# Small-molecule profile of whole Centroptilum triangulifer mayfly larvae reared at 22 °C

Larvae of the parthenogenetic mayfly Centroptilum triangulifer, a laboratory test species for freshwater ecotoxicology, were reared at 22 °C on a periphyton diet. They were then starved to empty the gut and frozen whole as pooled groups of 12-13 larvae. These are the unheated control larvae from a thermal challenge experiment, excluding individuals with dark wing pads that were close to emergence. Polar and lipid metabolites were extracted and measured by gas chromatography-mass spectrometry after methoximation and silylation.

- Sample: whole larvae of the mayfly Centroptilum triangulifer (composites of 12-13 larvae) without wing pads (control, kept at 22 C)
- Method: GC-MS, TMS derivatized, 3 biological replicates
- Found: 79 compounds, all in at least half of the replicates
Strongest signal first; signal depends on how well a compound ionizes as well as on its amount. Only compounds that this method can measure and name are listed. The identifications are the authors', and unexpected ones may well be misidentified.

- Pyroglutamic acid
- Alanine
- Proline
- Threonine
- Tryptophan
- Serine
- Isoleucine
- Stearic acid
- Leucine
- Tyrosine
- Glycine
- Palmitoleic acid
- Fumaric acid
- Valine
- AMP
- Myristic acid
- Mannitol
- Glucose
- Ornithine
- Phenylalanine
- Ethanolamine
- beta-Alanine
- Putrescine
- Citric acid
- Nicotinic acid
- Palmitic acid
- Uracil
- Cystine
- Asparagine
- Uric acid
- Arachidonic acid
- Pentadecanoic acid
- Inosine
- Methionine
- Glyceric acid
- 2-Pyrrolidinone
- Elaidic acid or Oleic acid
- Heptadecanoic acid
- Malic acid
- Succinic acid
- Arachidic acid
- Benzoic acid
- Lactic acid
- trans-4-Hydroxyproline
- Nonanoic acid
- Lauric acid
- Octadecanol
- 2,5-Dihydroxypyrazine
- Xylose
- Uridine or CDP
- Spermidine
- myo-Inositol
- Uridine 5'-monophosphate
- Adenine
- Galactose
- Ribitol
- Adenosine
- Glucose 6-phosphate
- Thymine
- Linoleic acid
- Cholesterol
- Arabitol
- MG 18:0
- Erythritol
- Dodecanol
- Pipecolic acid
- Pelargonic acid
- Maltose
- Urea
- Gluconic acid lactone
- Pantothenic acid
- Salicylic acid
- alpha-Tocopherol
- Dihydroxyacetone
- Methylmaleic acid
- Glycolic acid
- Glutaric acid
- Xanthine
- Melezitose

Free amino acids dominate, with alanine, proline, threonine, tryptophan and serine near the top, together with saturated and monounsaturated fatty acids such as stearic and palmitoleic acid. Proline is a known fuel and osmolyte in insects. Much of the pyroglutamic acid may come from glutamine and glutamate cyclising during derivatisation, so it is not purely an endogenous level.